PE O-18:0_18:0

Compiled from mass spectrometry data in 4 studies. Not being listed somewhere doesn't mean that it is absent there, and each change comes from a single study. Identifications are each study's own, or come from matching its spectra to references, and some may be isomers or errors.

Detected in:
whole body (Haemonchus contortus) — 1 study
MCF-7 cells (Homo sapiens) — 1 study
T-47D cells (Homo sapiens) — 1 study
A549 cells (Homo sapiens) — 1 study
bone marrow-derived macrophages (Mus musculus) — 1 study

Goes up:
bone marrow-derived macrophages from male C57BL/6J mice | TLR2 ligand (48 h) vs untreated | 2.1× (n=4)
bone marrow-derived macrophages from male C57BL/6J mice | TLR3 ligand (48 h) vs untreated | 2× (n=4)
bone marrow-derived macrophages from male C57BL/6J mice | TLR4 ligand (48 h) vs untreated | 2.1× (n=4)
bone marrow-derived macrophages from male C57BL/6J mice | TLR7 ligand (48 h) vs untreated | 3× (n=4)
bone marrow-derived macrophages from male C57BL/6J mice | TLR9 ligand (48 h) vs untreated | 2.7× (n=4)
bone marrow-derived macrophages differentiated in culture from C57BL/6J mice | TLR3 ligand (24 h) vs untreated | 1.5× (n=4)
bone marrow-derived macrophages differentiated in culture from C57BL/6J mice | TLR4 ligand (24 h) vs untreated | 1.7× (n=4)
bone marrow-derived macrophages differentiated in culture from C57BL/6J mice | TLR7 ligand (24 h) vs untreated | 1.6× (n=4)
bone marrow-derived macrophages differentiated in culture from C57BL/6J mice | TLR9 ligand (24 h) vs untreated | 1.6× (n=4); this study has 5 more such comparisons
bone marrow-derived macrophages from C57BL/6J mice | TLR2 ligand (48 h) vs untreated, wild type | 1.7× (n=4)
bone marrow-derived macrophages from C57BL/6J mice | TLR3 ligand (48 h) vs untreated, wild type | 1.7× (n=3)
bone marrow-derived macrophages from C57BL/6J mice | TLR4 ligand (48 h) vs untreated, wild type | 2× (n=4)
bone marrow-derived macrophages from C57BL/6J mice | TLR2 ligand (48 h) vs untreated, TRIF knockout | 1.6× (n=4); this study has 2 more such comparisons
bone marrow-derived macrophages from C57BL/6J mice | TLR2 ligand (48 h) vs untreated | 1.8× (n=4)
bone marrow-derived macrophages from C57BL/6J mice | TLR4 ligand (48 h) vs untreated | 2× (n=4)
bone marrow-derived macrophages from C57BL/6J mice | TLR7 ligand (48 h) vs untreated | 2.5× (n=4)
bone marrow-derived macrophages from C57BL/6J mice | TLR9 ligand (48 h) vs untreated | 2× (n=4)
bone marrow-derived macrophages from C57BL/6J mice | TLR4 ligand (48 h) vs untreated, in MyD88 knockout | 2.1× (n=4)
bone marrow-derived macrophages from C57BL/6J mice, wild-type | TLR4 ligand vs untreated | 2× (n=4)
bone marrow-derived macrophages from C57BL/6J mice, wild-type | TLR4 ligand plus interferon-gamma vs untreated | 2.1× (n=4)
bone marrow-derived macrophages from C57BL/6J mice, IFNAR knockout | interferon-gamma vs untreated, in IFNAR knockout cells | 1.7× (n=4)
bone marrow-derived macrophages from C57BL/6J mice, IFNAR knockout | TLR4 ligand vs untreated, in IFNAR knockout cells | 1.8× (n=4)
bone marrow-derived macrophages from C57BL/6J mice, IFNAR knockout | TLR4 ligand plus interferon-gamma vs untreated, in IFNAR knockout cells | 1.8× (n=4)